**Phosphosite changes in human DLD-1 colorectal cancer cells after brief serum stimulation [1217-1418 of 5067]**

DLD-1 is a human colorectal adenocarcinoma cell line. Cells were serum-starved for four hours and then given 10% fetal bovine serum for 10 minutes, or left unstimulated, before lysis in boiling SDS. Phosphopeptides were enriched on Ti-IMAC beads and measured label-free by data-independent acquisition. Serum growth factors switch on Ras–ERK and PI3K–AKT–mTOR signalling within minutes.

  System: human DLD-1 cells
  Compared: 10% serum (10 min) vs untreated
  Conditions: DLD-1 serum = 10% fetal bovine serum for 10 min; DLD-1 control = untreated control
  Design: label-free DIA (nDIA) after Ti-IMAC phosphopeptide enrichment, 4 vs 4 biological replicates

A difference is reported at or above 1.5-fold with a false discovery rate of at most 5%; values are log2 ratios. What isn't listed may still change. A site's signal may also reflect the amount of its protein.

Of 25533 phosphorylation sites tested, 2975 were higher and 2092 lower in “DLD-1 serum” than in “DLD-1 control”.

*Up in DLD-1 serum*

| symbol | residue | accession | description | log2 fold change | same direction in |
| --- | --- | --- | --- | --- | --- |
| RTEL1 | S882 | Q9NZ71 | Regulator of telomere elongation helicase 1 | +3.6 | 4/4 |
| DHX38 | S232 | Q92620 | Pre-mRNA-splicing factor ATP-dependent RNA helicase PRP16 | +3.5 | 4/4 |
| ATXN1L | S23 | P0C7T5 | Ataxin-1-like | +3.5 | 4/4 |
| PSD3 | S770 | Q9NYI0 | PH and SEC7 domain-containing protein 3 | +3.5 | 4/4 |
| SETD2 | S1068 | Q9BYW2 | Histone-lysine N-methyltransferase SETD2 | +3.5 | 4/4 |
| NFIA | S280 | Q12857 | Nuclear factor 1 A-type | +3.5 | 4/4 |
| RECQL4 | S27 | O94761 | ATP-dependent DNA helicase Q4 | +3.5 | 4/4 |
| DUSP16 | S446 | Q9BY84 | Dual specificity protein phosphatase 16 | +3.5 | 4/4 |
| EFNB2 | S284 | P52799 | Ephrin-B2 | +3.5 | 4/4 |
| BCR | S215 | P11274 | Breakpoint cluster region protein | +3.5 | 4/4 |
| PRR14L | S585 | Q5THK1 | Protein PRR14L | +3.5 | 4/4 |
| HSPB1 | S65 | P04792 | Heat shock protein beta-1 | +3.5 | 4/4 |
| PATJ | T858 | Q8NI35 | InaD-like protein | +3.5 | 4/4 |
| ATR | S436 | Q13535 | Serine/threonine-protein kinase ATR | +3.5 | 4/4 |
| SLX4 | S199 | Q8IY92 | Structure-specific endonuclease subunit SLX4 | +3.5 | 4/4 |
| ZDHHC5 | S682 | Q9C0B5 | Palmitoyltransferase ZDHHC5 | +3.5 | 4/4 |
| JMJD1C | S2053 | Q15652 | Probable JmjC domain-containing histone demethylation protein 2C | +3.5 | 4/4 |
| ELK4 | S230 | P28324 | ETS domain-containing protein Elk-4 | +3.5 | 4/4 |
| SLX4IP | T189 | Q5VYV7 | Protein SLX4IP | +3.5 | 4/4 |
| MYO9A | S813 | B2RTY4 | Unconventional myosin-IXa | +3.5 | 4/4 |
| EPB41L1 | S441 | Q9H4G0 | Band 4.1-like protein 1 | +3.5 | 4/4 |
| MISP | S471 | Q8IVT2 | Mitotic interactor and substrate of PLK1 | +3.5 | 4/4 |
| CDC27 | T430 | P30260 | Cell division cycle protein 27 homolog | +3.5 | 4/4 |
| FIP1L1 | T221 | Q6UN15 | Pre-mRNA 3'-end-processing factor FIP1 | +3.5 | 4/4 |
| SPAG7 | S202 | O75391 | Sperm-associated antigen 7 | +3.5 | 4/4 |
| MROH6 | S40 | A6NGR9 | Maestro heat-like repeat-containing protein family member 6 | +3.5 | 4/4 |
| BBX | T578 | Q8WY36 | HMG box transcription factor BBX | +3.5 | 4/4 |
| EMSY | S893 | Q7Z589 | BRCA2-interacting transcriptional repressor EMSY | +3.5 | 4/4 |
| KANK2 | S356 | Q63ZY3 | KN motif and ankyrin repeat domain-containing protein 2 | +3.5 | 4/4 |
| GOSR1 | Y50 | O95249 | Golgi SNAP receptor complex member 1 | +3.5 | 4/4 |
| PNPLA6 | S448 | Q8IY17 | Patatin-like phospholipase domain-containing protein 6 | +3.5 | 4/4 |
| FGFR4 | S573 | P22455 | Fibroblast growth factor receptor 4 | +3.5 | 4/4 |
| TPR | T2137 | P12270 | Nucleoprotein TPR | +3.5 | 4/4 |
| NUP153 | S614 | P49790 | Nuclear pore complex protein Nup153 | +3.5 | 4/4 |
| LRRC59 | T53 | Q96AG4 | Leucine-rich repeat-containing protein 59 | +3.5 | 4/4 |
| NOSIP | S36 | Q9Y314 | Nitric oxide synthase-interacting protein | +3.5 | 4/4 |
| FGD6 | S226 | Q6ZV73 | FYVE, RhoGEF and PH domain-containing protein 6 | +3.5 | 4/4 |
| SEMA5A | S1010 | Q13591 | Semaphorin-5A | +3.5 | 4/4 |
| RPS6KA3 | Y580 | P51812 | Ribosomal protein S6 kinase alpha-3 | +3.5 | 4/4 |
| RAI1 | S1064 | Q7Z5J4 | Retinoic acid-induced protein 1 | +3.5 | 4/4 |
| SHANK2 | S499 | Q9UPX8 | SH3 and multiple ankyrin repeat domains protein 2 | +3.4 | 4/4 |
| AHNAK | T5184 | Q09666 | Neuroblast differentiation-associated protein AHNAK | +3.4 | 4/4 |
| SPAG9 | T348 | O60271 | C-Jun-amino-terminal kinase-interacting protein 4 | +3.4 | 4/4 |
| TJP1 | Y898 | Q07157 | Tight junction protein 1 | +3.4 | 4/4 |
| PPP3CA | S498 | Q08209 | Protein phosphatase 3 catalytic subunit alpha | +3.4 | 4/4 |
| TAF4 | T47 | O00268 | Transcription initiation factor TFIID subunit 4 | +3.4 | 4/4 |
| ARFGAP3 | S451 | Q9NP61 | ADP-ribosylation factor GTPase-activating protein 3 | +3.4 | 4/4 |
| MARK2 | T560 | Q7KZI7 | Serine/threonine-protein kinase MARK2 | +3.4 | 4/4 |
| PHF1 | S420 | O43189 | PHD finger protein 1 | +3.4 | 4/4 |
| PRR36 | S1310 | Q9H6K5 | Proline-rich protein 36 | +3.4 | 4/4 |
| CDC42EP4 | S174 | Q9H3Q1 | Cdc42 effector protein 4 | +3.4 | 4/4 |
| CCNE1 | S391 | P24864 | G1/S-specific cyclin-E1 | +3.4 | 4/4 |
| CASP2 | S157 | P42575 | Caspase-2 | +3.4 | 4/4 |
| C15orf39 | T364 | Q6ZRI6 | Uncharacterized protein C15orf39 | +3.4 | 4/4 |
| PRDM2 | S421 | Q13029 | PR domain zinc finger protein 2 | +3.4 | 4/4 |
| SLMAP | S148 | Q14BN4 | Sarcolemmal membrane-associated protein | +3.4 | 4/4 |
| POF1B | S495 | Q8WVV4 | Protein POF1B | +3.4 | 4/4 |
| ABHD16A | T32 | O95870 | Phosphatidylserine lipase ABHD16A | +3.4 | 4/4 |
| PATJ | S960 | Q8NI35 | InaD-like protein | +3.4 | 4/4 |
| AKAP13 | S2566 | Q12802 | A-kinase anchor protein 13 | +3.4 | 4/4 |
| FLNA | T2229 | P21333 | Filamin-A | +3.4 | 4/4 |
| OXR1 | S201 | Q8N573 | Oxidation resistance protein 1 | +3.4 | 4/4 |
| RAI14 | S289 | Q9P0K7 | Ankycorbin | +3.4 | 4/4 |
| ZNF511 | S230 | Q8NB15 | Zinc finger protein 511 | +3.4 | 4/4 |
| SIPA1L1 | S1181 | O43166 | Signal-induced proliferation-associated 1-like protein 1 | +3.4 | 4/4 |
| CEP170 | S1270 | Q5SW79 | Centrosomal protein of 170 kDa | +3.4 | 4/4 |
| FAM193A | S642 | P78312 | Protein FAM193A | +3.4 | 4/4 |
| MCTP2 | S49 | Q6DN12 | Multiple C2 and transmembrane domain-containing protein 2 | +3.4 | 4/4 |
| UTP18 | S55 | Q9Y5J1 | U3 small nucleolar RNA-associated protein 18 homolog | +3.4 | 4/4 |
| NCOA7 | S208 | Q8NI08 | Nuclear receptor coactivator 7 | +3.4 | 4/4 |
| HDAC7 | S507 | Q8WUI4 | Histone deacetylase 7 | +3.4 | 4/4 |
| ZC3H11B | S290 | A0A1B0GTU1 | Zinc finger CCCH domain-containing protein 11B | +3.4 | 4/4 |
| TPX2 | S257 | Q9ULW0 | Targeting protein for Xklp2 | +3.4 | 4/4 |
| ITPKB | S49 | P27987 | Inositol-trisphosphate 3-kinase B | +3.3 | 4/4 |
| USP37 | S210 | Q86T82 | Ubiquitin carboxyl-terminal hydrolase 37 | +3.3 | 4/4 |
| PRRC2A | S456 | P48634 | Protein PRRC2A | +3.3 | 4/4 |
| EPHA2 | S897 | P29317 | Ephrin type-A receptor 2 | +3.3 | 4/4 |
| MEF2D | S121 | Q14814 | Myocyte-specific enhancer factor 2D | +3.3 | 4/4 |
| PRR12 | S176 | Q9ULL5 | Proline-rich protein 12 | +3.3 | 4/4 |
| ARFGAP3 | S143 | Q9NP61 | ADP-ribosylation factor GTPase-activating protein 3 | +3.3 | 4/4 |
| BUB1 | S667 | O43683 | Mitotic checkpoint serine/threonine-protein kinase BUB1 | +3.3 | 4/4 |
| CDC37L1 | S86 | Q7L3B6 | Hsp90 co-chaperone Cdc37-like 1 | +3.3 | 4/4 |
| RELL1 | S157 | Q8IUW5 | RELT-like protein 1 | +3.3 | 4/4 |
| RELL1 | S161 | Q8IUW5 | RELT-like protein 1 | +3.3 | 4/4 |
| ZNF106 | T1021 | Q9H2Y7 | Zinc finger protein 106 | +3.3 | 4/4 |
| CDC27 | S364 | P30260 | Cell division cycle protein 27 homolog | +3.3 | 4/4 |
| SATB1 | T401 | Q01826 | DNA-binding protein SATB1 | +3.3 | 4/4 |
| AMOT | S714 | Q4VCS5 | Angiomotin | +3.3 | 4/4 |
| PCNT | S44 | O95613 | Pericentrin | +3.3 | 4/4 |
| CENPT | S171 | Q96BT3 | Centromere protein T | +3.3 | 4/4 |
| ADD1 | T614 | P35611 | Alpha-adducin | +3.3 | 4/4 |
| TRAPPC12 | S182 | Q8WVT3 | Trafficking protein particle complex subunit 12 | +3.3 | 4/4 |
| EIF2A | S524 | Q9BY44 | Eukaryotic translation initiation factor 2A | +3.3 | 4/4 |
| LIMCH1 | S303 | Q9UPQ0 | LIM and calponin homology domains-containing protein 1 | +3.3 | 4/4 |
| FASN | T827 | P49327 | Fatty acid synthase | +3.3 | 4/4 |
| SART1 | S388 | O43290 | U4/U6.U5 tri-snRNP-associated protein 1 | +3.3 | 4/4 |
| HINFP | S398 | Q9BQA5 | Histone H4 transcription factor | +3.3 | 4/4 |
| SORBS1 | S326 | Q9BX66 | Sorbin and SH3 domain-containing protein 1 | +3.3 | 4/4 |
| ZNF358 | S487 | Q9NW07 | Zinc finger protein 358 | +3.3 | 4/4 |
| ARHGAP35 | S589 | Q9NRY4 | Rho GTPase-activating protein 35 | +3.3 | 4/4 |
| IQCJ-SCHIP1 | S406 | B3KU38 | IQCJ-SCHIP1 readthrough transcript protein | +3.3 | 4/4 |

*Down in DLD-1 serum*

| gene | residue | protein id | name | log2 fold change | same direction in |
| --- | --- | --- | --- | --- | --- |
| TNRC6A | S1270 | Q8NDV7 | Trinucleotide repeat-containing gene 6A protein | -2.5 | 4/4 |
| AHNAK2 | S1997 | Q8IVF2 | Protein AHNAK2 | -2.5 | 4/4 |
| SLC12A2 | T230 | P55011 | Solute carrier family 12 member 2 | -2.5 | 4/4 |
| ARFGEF3 | S2061 | Q5TH69 | Brefeldin A-inhibited guanine nucleotide-exchange protein 3 | -2.5 | 4/4 |
| MOV10 | S814 | Q9HCE1 | Helicase MOV-10 | -2.5 | 4/4 |
| ANKHD1 | S1679 | Q8IWZ3 | Ankyrin repeat and KH domain-containing protein 1 | -2.5 | 4/4 |
| PLEKHA5 | T476 | Q9HAU0 | Pleckstrin homology domain-containing family A member 5 | -2.5 | 4/4 |
| PRR14 | T194 | Q9BWN1 | Proline-rich protein 14 | -2.5 | 4/4 |
| CDCA2 | Y135 | Q69YH5 | Cell division cycle-associated protein 2 | -2.5 | 4/4 |
| KIT | S967 | P10721 | Mast/stem cell growth factor receptor Kit | -2.5 | 4/4 |
| YTHDC2 | Y1261 | Q9H6S0 | 3'-5' RNA helicase YTHDC2 | -2.5 | 4/4 |
| HERC5 | S802 | Q9UII4 | E3 ISG15--protein ligase HERC5 | -2.5 | 4/4 |
| MID1IP1 | S79 | Q9NPA3 | Mid1-interacting protein 1 | -2.4 | 4/4 |
| DTL | S490 | Q9NZJ0 | Denticleless protein homolog | -2.4 | 4/4 |
| KDM5C | S301 | P41229 | Lysine-specific demethylase 5C | -2.4 | 4/4 |
| MAST2 | T867 | Q6P0Q8 | Microtubule-associated serine/threonine-protein kinase 2 | -2.4 | 4/4 |
| PPFIBP2 | S324 | Q8ND30 | Liprin-beta-2 | -2.4 | 4/4 |
| CFAP36 | S253 | Q96G28 | Cilia- and flagella-associated protein 36 | -2.4 | 4/4 |
| MED1 | S1156 | Q15648 | Mediator of RNA polymerase II transcription subunit 1 | -2.4 | 4/4 |
| TPR | S631 | P12270 | Nucleoprotein TPR | -2.4 | 4/4 |
| PHC3 | S263 | Q8NDX5 | Polyhomeotic-like protein 3 | -2.4 | 4/4 |
| EHBP1L1 | T454 | Q8N3D4 | EH domain-binding protein 1-like protein 1 | -2.4 | 4/4 |
| SLC4A7 | S242 | Q9Y6M7 | Sodium bicarbonate cotransporter 3 | -2.4 | 4/4 |
| PPP1R18 | S133 | Q6NYC8 | Phostensin | -2.4 | 4/4 |
| PROSER2 | S18 | Q86WR7 | Proline and serine-rich protein 2 | -2.4 | 4/4 |
| CLK3 | S76 | P49761 | Dual specificity protein kinase CLK3 | -2.4 | 4/4 |
| APC | S1392 | P25054 | Adenomatous polyposis coli protein | -2.4 | 4/4 |
| SMPD4 | S554 | Q9NXE4 | Sphingomyelin phosphodiesterase 4 | -2.4 | 4/4 |
| MTMR1 | S43 | Q13613 | Phosphatidylinositol-3-phosphate phosphatase MTMR1 | -2.4 | 4/4 |
| PDLIM1 | S187 | O00151 | PDZ and LIM domain protein 1 | -2.4 | 4/4 |
| ATXN2 | S554 | Q99700 | Ataxin-2 | -2.4 | 4/4 |
| OXSR1 | T185 | O95747 | Serine/threonine-protein kinase OSR1 | -2.4 | 4/4 |
| CREM | S271 | Q03060 | cAMP-responsive element modulator | -2.4 | 4/4 |
| SLTM | S289 | Q9NWH9 | SAFB-like transcription modulator | -2.4 | 4/4 |
| KRT18 | S44 | P05783 | Keratin, type I cytoskeletal 18 | -2.4 | 4/4 |
| ZKSCAN8 | S193 | Q15776 | Zinc finger protein with KRAB and SCAN domains 8 | -2.4 | 4/4 |
| ZC3H18 | S910 | Q86VM9 | Zinc finger CCCH domain-containing protein 18 | -2.4 | 4/4 |
| ARAP1 | S630 | Q96P48 | Arf-GAP with Rho-GAP domain, ANK repeat and PH domain-containing protein 1 | -2.4 | 4/4 |
| INTS1 | S1395 | Q8N201 | Integrator complex subunit 1 | -2.4 | 4/4 |
| NCKAP5L | S735 | Q9HCH0 | Nck-associated protein 5-like | -2.4 | 4/4 |
| DVL3 | S48 | Q92997 | Segment polarity protein dishevelled homolog DVL-3 | -2.4 | 4/4 |
| ZNF316 | S112 | A6NFI3 | Zinc finger protein 316 | -2.4 | 4/4 |
| SOS1 | S1265 | Q07889 | Son of sevenless homolog 1 | -2.4 | 4/4 |
| PARP1 | S179 | P09874 | Poly [ADP-ribose] polymerase 1 | -2.4 | 4/4 |
| TTLL5 | T1055 | Q6EMB2 | Tubulin polyglutamylase TTLL5 | -2.4 | 4/4 |
| CC2D1A | S292 | Q6P1N0 | Coiled-coil and C2 domain-containing protein 1A | -2.4 | 4/4 |
| C15orf39 | S467 | Q6ZRI6 | Uncharacterized protein C15orf39 | -2.4 | 4/4 |
| EPS8L3 | T511 | Q8TE67 | Epidermal growth factor receptor kinase substrate 8-like protein 3 | -2.4 | 4/4 |
| FAN1 | S180 | Q9Y2M0 | Fanconi-associated nuclease 1 | -2.3 | 4/4 |
| CAMK2B | T311 | Q13554 | Calcium/calmodulin-dependent protein kinase type II subunit beta | -2.3 | 4/4 |
| BLTP1 | S1552 | Q2LD37 | Bridge-like lipid transfer protein family member 1 | -2.3 | 4/4 |
| FOXK1 | S257 | P85037 | Forkhead box protein K1 | -2.3 | 4/4 |
| PKP2 | S312 | Q99959 | Plakophilin-2 | -2.3 | 4/4 |
| HSPA4 | S756 | P34932 | Heat shock 70 kDa protein 4 | -2.3 | 4/4 |
| STK38L | S454 | Q9Y2H1 | Serine/threonine-protein kinase 38-like | -2.3 | 4/4 |
| AHNAK2 | S2327 | Q8IVF2 | Protein AHNAK2 | -2.3 | 4/4 |
| TNS2 | S120 | Q63HR2 | Tensin-2 | -2.3 | 4/4 |
| DIDO1 | S1827 | Q9BTC0 | Death-inducer obliterator 1 | -2.3 | 4/4 |
| TNKS1BP1 | S437 | Q9C0C2 | 182 kDa tankyrase-1-binding protein | -2.3 | 4/4 |
| AHNAK | S3326 | Q09666 | Neuroblast differentiation-associated protein AHNAK | -2.3 | 4/4 |
| MISP | S397 | Q8IVT2 | Mitotic interactor and substrate of PLK1 | -2.3 | 4/4 |
| PCM1 | S562 | Q15154 | Pericentriolar material 1 protein | -2.3 | 4/4 |
| HERC1 | S3238 | Q15751 | Probable E3 ubiquitin-protein ligase HERC1 | -2.3 | 4/4 |
| USP8 | S153 | P40818 | Ubiquitin carboxyl-terminal hydrolase 8 | -2.3 | 4/4 |
| SFMBT1 | S775 | Q9UHJ3 | Scm-like with four MBT domains protein 1 | -2.3 | 4/4 |
| FRYL | S889 | O94915 | Protein furry homolog-like | -2.3 | 4/4 |
| CCNB1 | S53 | P14635 | G2/mitotic-specific cyclin-B1 | -2.3 | 4/4 |
| ZNF687 | S266 | Q8N1G0 | Zinc finger protein 687 | -2.3 | 4/4 |
| PTPN14 | T579 | Q15678 | Tyrosine-protein phosphatase non-receptor type 14 | -2.3 | 4/4 |
| CTTN | S113 | Q14247 | Src substrate cortactin | -2.3 | 4/4 |
| SLC52A3 | S251 | Q9NQ40 | Solute carrier family 52, riboflavin transporter, member 3 | -2.3 | 4/4 |
| KIF26B | S1006 | Q2KJY2 | Kinesin-like protein KIF26B | -2.3 | 4/4 |
| GPRIN1 | S104 | Q7Z2K8 | G protein-regulated inducer of neurite outgrowth 1 | -2.2 | 4/4 |
| ARHGAP32 | S1873 | A7KAX9 | Rho GTPase-activating protein 32 | -2.2 | 4/4 |
| TBC1D1 | S527 | Q86TI0 | TBC1 domain family member 1 | -2.2 | 4/4 |
| MAP3K1 | S252 | Q13233 | Mitogen-activated protein kinase kinase kinase 1 | -2.2 | 4/4 |
| DENND4C | S1293 | Q5VZ89 | DENN domain-containing protein 4C | -2.2 | 4/4 |
| NAV3 | S1190 | Q8IVL0 | Neuron navigator 3 | -2.2 | 4/4 |
| SH3BP1 | S17 | Q9Y3L3 | SH3 domain-binding protein 1 | -2.2 | 4/4 |
| PRKCSH | S126 | P14314 | Glucosidase 2 subunit beta | -2.2 | 4/4 |
| RGL2 | S755 | O15211 | Ral guanine nucleotide dissociation stimulator-like 2 | -2.2 | 4/4 |
| C2CD3 | S1829 | Q4AC94 | C2 domain-containing protein 3 | -2.2 | 4/4 |
| PUM2 | S58 | Q8TB72 | Pumilio homolog 2 | -2.2 | 4/4 |
| PHLDA2 | S135 | Q53GA4 | Pleckstrin homology-like domain family A member 2 | -2.2 | 4/4 |
| CCAR2 | S627 | Q8N163 | Cell cycle and apoptosis regulator protein 2 | -2.2 | 4/4 |
| DENND4C | S996 | Q5VZ89 | DENN domain-containing protein 4C | -2.2 | 4/4 |
| C15orf39 | S391 | Q6ZRI6 | Uncharacterized protein C15orf39 | -2.2 | 4/4 |
| AHNAK | S5418 | Q09666 | Neuroblast differentiation-associated protein AHNAK | -2.2 | 4/4 |
| ARID1B | T1325 | Q8NFD5 | AT-rich interactive domain-containing protein 1B | -2.2 | 4/4 |
| ZFHX3 | S2226 | Q15911 | Zinc finger homeobox protein 3 | -2.2 | 4/4 |
| PPFIBP2 | T424 | Q8ND30 | Liprin-beta-2 | -2.2 | 4/4 |
| MGRN1 | S515 | O60291 | E3 ubiquitin-protein ligase MGRN1 | -2.2 | 4/4 |
| ILF3 | S816 | Q12906 | Interleukin enhancer-binding factor 3 | -2.2 | 4/4 |
| FARP1 | T525 | Q9Y4F1 | FERM, ARHGEF and pleckstrin domain-containing protein 1 | -2.2 | 4/4 |
| STIP1 | S16 | P31948 | Stress-induced-phosphoprotein 1 | -2.2 | 4/4 |
| PPFIA1 | S741 | Q13136 | Liprin-alpha-1 | -2.2 | 4/4 |
| ADIPOR2 | S37 | Q86V24 | Adiponectin receptor protein 2 | -2.2 | 4/4 |
| MYO9B | S1331 | Q13459 | Unconventional myosin-IXb | -2.2 | 4/4 |
| TACC2 | S101 | O95359 | Transforming acidic coiled-coil-containing protein 2 | -2.2 | 4/4 |
| ATXN7L1 | S134 | Q9ULK2 | Ataxin-7-like protein 1 | -2.2 | 4/4 |
| JUND | S255 | P17535 | Transcription factor JunD | -2.2 | 4/4 |